== OsJ_13305 (Uncharacterized protein), Oryza sativa ==

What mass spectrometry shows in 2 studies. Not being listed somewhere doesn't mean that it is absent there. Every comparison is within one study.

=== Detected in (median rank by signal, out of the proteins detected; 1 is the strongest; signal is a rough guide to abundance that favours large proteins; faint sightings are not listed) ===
leaf: rank 700 of 7700 (2 studies, 480 to 920)
seed: rank 1600 of 6000 (1 study)

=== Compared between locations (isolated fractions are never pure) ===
Oryza sativa | seed vs leaf | 1.8x lower (n=3)